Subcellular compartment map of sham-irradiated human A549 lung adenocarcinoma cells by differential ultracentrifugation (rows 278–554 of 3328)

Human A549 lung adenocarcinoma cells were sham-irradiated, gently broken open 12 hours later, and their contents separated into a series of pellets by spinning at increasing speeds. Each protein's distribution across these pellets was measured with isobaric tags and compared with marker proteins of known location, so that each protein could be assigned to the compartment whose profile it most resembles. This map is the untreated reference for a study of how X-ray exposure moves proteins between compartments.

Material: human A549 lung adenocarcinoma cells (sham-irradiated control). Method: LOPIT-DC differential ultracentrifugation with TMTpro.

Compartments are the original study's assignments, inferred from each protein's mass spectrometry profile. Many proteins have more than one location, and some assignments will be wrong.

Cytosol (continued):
* AKR1C2 – Aldo-keto reductase family 1 member C2 [P52895]
* AKR1C3 – Aldo-keto reductase family 1 member C3 [P42330]
* AKR7A2 – Aflatoxin B1 aldehyde reductase member 2 [O43488]
* AKT1S1 – Proline-rich AKT1 substrate 1 [Q96B36]
* AKT2 – RAC-beta serine/threonine-protein kinase [P31751]
* AKT3 – RAC-gamma serine/threonine-protein kinase [Q9Y243]
* ALDH1A1 – Aldehyde dehydrogenase 1A1 [P00352]
* ALDH1A3 – Retinaldehyde dehydrogenase 3 [P47895]
* ALDH1L1 – Cytosolic 10-formyltetrahydrofolate dehydrogenase [O75891]
* ALDH3A1 – Aldehyde dehydrogenase, dimeric NADP-preferring [P30838]
* ALDH9A1 – 4-trimethylaminobutyraldehyde dehydrogenase [P49189]
* AMPD2 – AMP deaminase 2 [Q01433]
* ANKFY1 – Rabankyrin-5 [Q9P2R3]
* ANKRD28 – Serine/threonine-protein phosphatase 6 regulatory ankyrin repeat subunit A [O15084]
* ANKRD40 – Ankyrin repeat domain-containing protein 40 [Q6AI12]
* ANKS3 – Ankyrin repeat and SAM domain-containing protein 3 [Q6ZW76]
* ANP32A – Acidic leucine-rich nuclear phosphoprotein 32 family member A [P39687]
* ANP32B – Acidic leucine-rich nuclear phosphoprotein 32 family member B [Q92688]
* ANP32E – Acidic leucine-rich nuclear phosphoprotein 32 family member E [Q9BTT0]
* ANXA1 – Annexin A1 [P04083]
* ANXA11 – Annexin A11 [P50995]
* ANXA3 – Annexin A3 [P12429]
* ANXA4 – Annexin A4 [P09525]: UniProt gives zymogen granule membrane
* ANXA6 – Annexin A6 [P08133]
* ANXA7 – Annexin A7 [P20073]
* ANXA8L1 – Annexin A8-like protein 1 [Q5VT79]
* AP3B1 – AP-3 complex subunit beta-1 [O00203]
* AP3D1 – AP-3 complex subunit delta-1 [O14617]
* AP3M1 – AP-3 complex subunit mu-1 [Q9Y2T2]
* AP3S1 – AP-3 complex subunit sigma-1 [Q92572]
* APEH – Acylamino-acid-releasing enzyme [P13798]
* APIP – Methylthioribulose-1-phosphate dehydratase [Q96GX9]
* APPL1 – DCC-interacting protein 13-alpha [Q9UKG1]
* APPL2 – DCC-interacting protein 13-beta [Q8NEU8]
* APRT – Adenine phosphoribosyltransferase [P07741]
* ARCN1 – Coatomer subunit delta [P48444]
* ARFGEF1 – Brefeldin A-inhibited guanine nucleotide-exchange protein 1 [Q9Y6D6]
* ARHGAP1 – Rho GTPase-activating protein 1 [Q07960]
* ARHGAP18 – Rho GTPase-activating protein 18 [Q8N392]
* ARHGDIA – Rho GDP-dissociation inhibitor 1 [P52565]
* ARHGEF10 – Rho guanine nucleotide exchange factor 10 [O15013]
* ARHGEF11 – Rho guanine nucleotide exchange factor 11 [O15085]
* ARIH1 – E3 ubiquitin-protein ligase ARIH1 [Q9Y4X5]
* ARIH2 – E3 ubiquitin-protein ligase ARIH2 [O95376]
* ARK2N – Protein ARK2N [Q96B23]: UniProt gives nucleus
* ARL2 – ADP-ribosylation factor-like protein 2 [P36404]
* ARL2BP – ADP-ribosylation factor-like protein 2-binding protein [Q9Y2Y0]
* ARL3 – ADP-ribosylation factor-like protein 3 [P36405]
* ARMC6 – Armadillo repeat-containing protein 6 [Q6NXE6]
* ARMT1 – Damage-control phosphatase ARMT1 [Q9H993]
* ARPIN – Arpin [Q7Z6K5]: UniProt gives cell projection and lamellipodium
* ASMTL – Probable bifunctional dTTP/UTP pyrophosphatase/methyltransferase protein [O95671]
* ASNS – Asparagine synthetase [glutamine-hydrolyzing] [P08243]
* ASPSCR1 – Tether containing UBX domain for GLUT4 [Q9BZE9]
* ASS1 – Argininosuccinate synthase [P00966]
* ATE1 – Arginyl-tRNA--protein transferase 1 [O95260]
* ATG3 – Ubiquitin-like-conjugating enzyme ATG3 [Q9NT62]
* ATG5 – Autophagy protein 5 [Q9H1Y0]
* ATG7 – Ubiquitin-like modifier-activating enzyme ATG7 [O95352]
* ATIC – Bifunctional purine biosynthesis protein ATIC [P31939]
* ATOX1 – Copper transport protein ATOX1 [O00244]
* ATP6V1A – V-type proton ATPase catalytic subunit A [P38606]
* ATP6V1B2 – V-type proton ATPase subunit B, brain isoform [P21281]
* ATP6V1D – V-type proton ATPase subunit D [Q9Y5K8]
* ATP6V1G1 – V-type proton ATPase subunit G 1 [O75348]: UniProt gives apical cell membrane
* ATP6V1H – V-type proton ATPase subunit H [Q9UI12]
* ATXN10 – Ataxin-10 [Q9UBB4]
* BABAM1 – BRISC and BRCA1-A complex member 1 [Q9NWV8]
* BAG3 – BAG family molecular chaperone regulator 3 [O95817]
* BAG5 – BAG family molecular chaperone regulator 5 [Q9UL15]
* BAG6 – Large proline-rich protein BAG6 [P46379]
* BANF1 – Barrier-to-autointegration factor [O75531]
* BCAR1 – Breast cancer anti-estrogen resistance protein 1 [P56945]
* BCAT1 – Branched-chain-amino-acid aminotransferase, cytosolic [P54687]
* BCCIP – BRCA2 and CDKN1A-interacting protein [Q9P287]
* BCL10 – B-cell lymphoma/leukemia 10 [O95999]
* BIRC2 – Baculoviral IAP repeat-containing protein 2 [Q13490]
* BLMH – Bleomycin hydrolase [Q13867]
* BLVRA – Biliverdin reductase A [P53004]
* BLVRB – Flavin reductase (NADPH) [P30043]
* BNIP2 – BCL2/adenovirus E1B 19 kDa protein-interacting protein 2 [Q12982]
* BOLA1 – BolA-like protein 1 [Q9Y3E2]: UniProt gives mitochondrion
* BOLA2 – BolA-like protein 2 [Q9H3K6]
* BPNT1 – 3'(2'),5'-bisphosphate nucleotidase 1 [O95861]
* BRAT1 – Integrator complex assembly factor BRAT1 [Q6PJG6]
* BRCC3 – Lys-63-specific deubiquitinase BRCC36 [P46736]
* BROX – BRO1 domain-containing protein BROX [Q5VW32]: UniProt gives nucleus
* C11orf54 – Ester hydrolase C11orf54 [Q9H0W9]
* C11orf68 – UPF0696 protein C11orf68 [Q9H3H3]
* CA8 – Carbonic anhydrase-related protein [P35219]
* CAB39 – Calcium-binding protein 39 [Q9Y376]
* CAMK1D – Calcium/calmodulin-dependent protein kinase type 1D [Q8IU85]
* CAMKK1 – Calcium/calmodulin-dependent protein kinase kinase 1 [Q8N5S9]
* CAND1 – Cullin-associated NEDD8-dissociated protein 1 [Q86VP6]
* CAP1 – Adenylyl cyclase-associated protein 1 [Q01518]: UniProt gives cell membrane
* CAP2 – Adenylyl cyclase-associated protein 2 [P40123]: UniProt gives cell membrane
* CAPG – Macrophage-capping protein [P40121]
* CAPN1 – Calpain-1 catalytic subunit [P07384]
* CAPN2 – Calpain-2 catalytic subunit [P17655]
* CAPNS1 – Calpain small subunit 1 [P04632]
* CARHSP1 – Calcium-regulated heat-stable protein 1 [Q9Y2V2]
* CARM1 – Histone-arginine methyltransferase CARM1 [Q86X55]
* CARS1 – Cysteine--tRNA ligase, cytoplasmic [P49589]
* CASP6 – Caspase-6 [P55212]
* CASP7 – Caspase-7 [P55210]
* CASP8 – Caspase-8 [Q14790]
* CBFB – Core-binding factor subunit beta [Q13951]: UniProt gives nucleus
* CBR1 – Carbonyl reductase [NADPH] 1 [P16152]
* CBR3 – Carbonyl reductase [NADPH] 3 [O75828]
* CBX1 – Chromobox protein homolog 1 [P83916]: UniProt gives nucleus
* CCAR2 – Cell cycle and apoptosis regulator protein 2 [Q8N163]
* CCDC25 – Coiled-coil domain-containing protein 25 [Q86WR0]: UniProt gives cell membrane and endomembrane system
* CCDC6 – Coiled-coil domain-containing protein 6 [Q16204]
* CCDC91 – Coiled-coil domain-containing protein 91 [Q7Z6B0]: UniProt gives membrane and Golgi
* CCDC97 – Coiled-coil domain-containing protein 97 [Q96F63]: UniProt gives nucleus
* CCS – Copper chaperone for superoxide dismutase [O14618]
* CDC37 – Hsp90 co-chaperone Cdc37 [Q16543]
* CDC42 – Cell division control protein 42 homolog [P60953]
* CDK11B – Cyclin-dependent kinase 11B [P21127]
* CDK2 – Cyclin-dependent kinase 2 [P24941]
* CDK5 – Cyclin-dependent kinase 5 [Q00535]
* CDK6 – Cyclin-dependent kinase 6 [Q00534]
* CDKN1B – Cyclin-dependent kinase inhibitor 1B [P46527]
* CEP290 – Centrosomal protein of 290 kDa [O15078]
* CERT1 – Ceramide transfer protein [Q9Y5P4]
* CFAP36 – Cilia- and flagella-associated protein 36 [Q96G28]
* CFAP418 – Cilia- and flagella-associated protein 418 [Q96NL8]
* CFDP1 – Craniofacial development protein 1 [Q9UEE9]: UniProt gives chromosome and centromere
* CFL1 – Cofilin-1 [P23528]
* CFL2 – Cofilin-2 [Q9Y281]
* CHMP3 – Charged multivesicular body protein 3 [Q9Y3E7]
* CHMP4A – Charged multivesicular body protein 4a [Q9BY43]
* CHMP4B – Charged multivesicular body protein 4b [Q9H444]
* CHMP5 – Charged multivesicular body protein 5 [Q9NZZ3]
* CHORDC1 – Cysteine and histidine-rich domain-containing protein 1 [Q9UHD1]
* CHRAC1 – Chromatin accessibility complex protein 1 [Q9NRG0]: UniProt gives nucleus
* CHUK – Inhibitor of nuclear factor kappa-B kinase subunit alpha [O15111]
* CIAO1 – Probable cytosolic iron-sulfur protein assembly protein CIAO1 [O76071]
* CIAO2B – Cytosolic iron-sulfur assembly component 2B [Q9Y3D0]
* CIAO3 – Cytosolic iron-sulfur assembly component 3 [Q9H6Q4]
* CIAPIN1 – Anamorsin [Q6FI81]
* CIP2A – Protein CIP2A [Q8TCG1]
* CLIC1 – Chloride intracellular channel protein 1 [O00299]
* CLIP1 – CAP-Gly domain-containing linker protein 1 [P30622]
* CLNS1A – Methylosome subunit pICln [P54105]
* CLTA – Clathrin light chain A [P09496]
* CLTB – Clathrin light chain B [P09497]
* CMBL – Carboxymethylenebutenolidase homolog [Q96DG6]
* CMPK1 – UMP-CMP kinase [P30085]
* CNDP2 – Cytosolic non-specific dipeptidase [Q96KP4]
* COASY – Bifunctional coenzyme A synthase [Q13057]
* COG2 – Conserved oligomeric Golgi complex subunit 2 [Q14746]: UniProt gives Golgi
* COG5 – Conserved oligomeric Golgi complex subunit 5 [Q9UP83]
* COG8 – Conserved oligomeric Golgi complex subunit 8 [Q96MW5]: UniProt gives Golgi
* COPB1 – Coatomer subunit beta [P53618]
* COPE – Coatomer subunit epsilon [O14579]
* COPG1 – Coatomer subunit gamma-1 [Q9Y678]
* COPG2 – Coatomer subunit gamma-2 [Q9UBF2]
* COPRS – Coordinator of PRMT5 and differentiation stimulator [Q9NQ92]: UniProt gives nucleus
* COPS2 – COP9 signalosome complex subunit 2 [P61201]
* COPS3 – COP9 signalosome complex subunit 3 [Q9UNS2]
* COPS4 – COP9 signalosome complex subunit 4 [Q9BT78]
* COPS5 – COP9 signalosome complex subunit 5 [Q92905]
* COPS6 – COP9 signalosome complex subunit 6 [Q7L5N1]
* COPS7A – COP9 signalosome complex subunit 7a [Q9UBW8]
* COPS7B – COP9 signalosome complex subunit 7b [Q9H9Q2]
* COPS8 – COP9 signalosome complex subunit 8 [Q99627]
* COPZ1 – Coatomer subunit zeta-1 [P61923]
* CORO7 – Coronin-7 [P57737]
* COTL1 – Coactosin-like protein [Q14019]
* CPNE1 – Copine-1 [Q99829]
* CPNE2 – Copine-2 [Q96FN4]
* CPNE3 – Copine-3 [O75131]
* CPPED1 – Serine/threonine-protein phosphatase CPPED1 [Q9BRF8]
* CRIP1 – Cysteine-rich protein 1 [P50238]
* CRK – Adapter molecule crk [P46108]
* CRKL – Crk-like protein [P46109]
* CRLF3 – Cytokine receptor-like factor 3 [Q8IUI8]
* CSE1L – Exportin-2 [P55060]
* CSNK2A1 – Casein kinase II subunit alpha [P68400]: UniProt gives nucleus
* CSNK2A2 – Casein kinase II subunit alpha' [P19784]
* CSNK2B – Casein kinase II subunit beta [P67870]: UniProt gives nucleus
* CSTB – Cystatin-B [P04080]
* CTDP1 – RNA polymerase II subunit A C-terminal domain phosphatase [Q9Y5B0]
* CTPS1 – CTP synthase 1 [P17812]
* CTTNBP2NL – CTTNBP2 N-terminal-like protein [Q9P2B4]
* CTU2 – Cytoplasmic tRNA 2-thiolation protein 2 [Q2VPK5]
* CUL2 – Cullin-2 [Q13617]: UniProt gives nucleus
* CUTA – Protein CutA [O60888]
* CWC27 – Spliceosome-associated protein CWC27 homolog [Q6UX04]: UniProt gives nucleus
* CXorf38 – Uncharacterized protein CXorf38 [Q8TB03]
* CYRIB – CYFIP-related Rac1 interactor B [Q9NUQ9]: UniProt gives membrane and mitochondrion
* CZIB – CXXC motif containing zinc binding protein [Q9NWV4]
* DBI – Acyl-CoA-binding protein [P07108]: UniProt gives endoplasmic reticulum and Golgi
* DBNL – Drebrin-like protein [Q9UJU6]
* DCK – Deoxycytidine kinase [P27707]: UniProt gives nucleus
* DCPS – m7GpppX diphosphatase [Q96C86]
* DCTD – Deoxycytidylate deaminase [P32321]
* DCTPP1 – dCTP pyrophosphatase 1 [Q9H773]
* DDAH1 – N(G),N(G)-dimethylarginine dimethylaminohydrolase 1 [O94760]
* DDAH2 – Putative hydrolase DDAH2 [O95865]
* DDHD2 – Triacylglycerol hydrolase DDHD2 [O94830]
* DDI2 – Protein DDI1 homolog 2 [Q5TDH0]
* DDT – D-dopachrome decarboxylase [P30046]
* DENND4C – DENN domain-containing protein 4C [Q5VZ89]
* DFFA – DNA fragmentation factor subunit alpha [O00273]
* DHX15 – ATP-dependent RNA helicase DHX15 [O43143]: UniProt gives nucleus and nucleolus
* DIAPH1 – Protein diaphanous homolog 1 [O60610]
* DIS3L2 – DIS3-like exonuclease 2 [Q8IYB7]
* DLGAP4 – Disks large-associated protein 4 [Q9Y2H0]: UniProt gives membrane
* DNAAF2 – Protein kintoun [Q9NVR5]
* DNAAF5 – Dynein axonemal assembly factor 5 [Q86Y56]
* DNAJA1 – DnaJ homolog subfamily A member 1 [P31689]
* DNM1L – Dynamin-1-like protein [O00429]
* DNPEP – Aspartyl aminopeptidase [Q9ULA0]
* DNPH1 – 5-hydroxymethyl-dUMP N-hydrolase [O43598]
* DOHH – Deoxyhypusine hydroxylase [Q9BU89]
* DPH2 – 2-(3-amino-3-carboxypropyl)histidine synthase subunit 2 [Q9BQC3]
* DPP3 – Dipeptidyl peptidase 3 [Q9NY33]
* DPP9 – Dipeptidyl peptidase 9 [Q86TI2]
* DPYSL2 – Dihydropyrimidinase-related protein 2 [Q16555]
* DPYSL3 – Dihydropyrimidinase-related protein 3 [Q14195]
* DR1 – Protein Dr1 [Q01658]: UniProt gives nucleus
* DRAP1 – Dr1-associated corepressor [Q14919]: UniProt gives nucleus
* DSTN – Destrin [P60981]
* DTD1 – D-aminoacyl-tRNA deacylase 1 [Q8TEA8]
* DTWD1 – tRNA-uridine aminocarboxypropyltransferase 1 [Q8N5C7]: UniProt gives nucleus
* DTYMK – Thymidylate kinase [P23919]
* DUS3L – tRNA-dihydrouridine(47) synthase [NAD(P)(+)]-like [Q96G46]
* DUSP23 – Dual specificity protein phosphatase 23 [Q9BVJ7]
* DUSP3 – Dual specificity protein phosphatase 3 [P51452]
* DVL2 – Segment polarity protein dishevelled homolog DVL-2 [O14641]
* EEF2K – Eukaryotic elongation factor 2 kinase [O00418]
* EFHD2 – EF-hand domain-containing protein D2 [Q96C19]: UniProt gives membrane raft
* EHBP1 – EH domain-binding protein 1 [Q8NDI1]
* EIF1AD – Probable RNA-binding protein EIF1AD [Q8N9N8]: UniProt gives nucleus
* EIF2B1 – Translation initiation factor eIF2B subunit alpha [Q14232]
* EIF4EBP1 – Eukaryotic translation initiation factor 4E-binding protein 1 [Q13541]
* ELAC2 – Zinc phosphodiesterase ELAC protein 2 [Q9BQ52]: UniProt gives mitochondrion and nucleus
* ELOB – Elongin-B [Q15370]: UniProt gives nucleus
* ELOC – Elongin-C [Q15369]: UniProt gives nucleus
* ELP1 – Elongator complex protein 1 [O95163]
* ELP2 – Elongator complex protein 2 [Q6IA86]
* ELP5 – Elongator complex protein 5 [Q8TE02]
* EML2 – Echinoderm microtubule-associated protein-like 2 [O95834]
* ENO1 – Alpha-enolase [P06733]
* ENO2 – Gamma-enolase [P09104]
* ENO3 – Beta-enolase [P13929]
* ENOPH1 – Enolase-phosphatase E1 [Q9UHY7]
* ENSA – Alpha-endosulfine [O43768]
* EPS15 – Epidermal growth factor receptor substrate 15 [P42566]
* EPS8L2 – Epidermal growth factor receptor kinase substrate 8-like protein 2 [Q9H6S3]
* ESD – S-formylglutathione hydrolase [P10768]
* ETNK1 – Ethanolamine kinase 1 [Q9HBU6]
* FABP5 – Fatty acid-binding protein 5 [Q01469]
* FADD – FAS-associated death domain protein [Q13158]
* FAF1 – FAS-associated factor 1 [Q9UNN5]: UniProt gives nucleus
* FAH – Fumarylacetoacetase [P16930]
* FAM107B – Protein FAM107B [Q9H098]
* FAM114A1 – Protein NOXP20 [Q8IWE2]
* FAM114A2 – Protein FAM114A2 [Q9NRY5]
* FAM169A – Soluble lamin-associated protein of 75 kDa [Q9Y6X4]: UniProt gives nucleus
* FASN – Fatty acid synthase [P49327]
* FBLIM1 – Filamin-binding LIM protein 1 [Q8WUP2]
* FBXO2 – F-box only protein 2 [Q9UK22]
* FBXO21 – F-box only protein 21 [O94952]
* FBXO22 – F-box only protein 22 [Q8NEZ5]
* FBXO4 – F-box only protein 4 [Q9UKT5]
* FBXO6 – F-box only protein 6 [Q9NRD1]
* FBXO7 – F-box only protein 7 [Q9Y3I1]
* FCHO2 – F-BAR domain only protein 2 [Q0JRZ9]: UniProt gives membrane and clathrin-coated pit
* FDPS – Farnesyl pyrophosphate synthase [P14324]
* FHIP2A – FHF complex subunit HOOK interacting protein 2A [Q5W0V3]
* FHL1 – Four and a half LIM domains protein 1 [Q13642]
* FKBP1A – Peptidyl-prolyl cis-trans isomerase FKBP1A [P62942]
* FKBP4 – Peptidyl-prolyl cis-trans isomerase FKBP4 [Q02790]
* FKBP5 – Peptidyl-prolyl cis-trans isomerase FKBP5 [Q13451]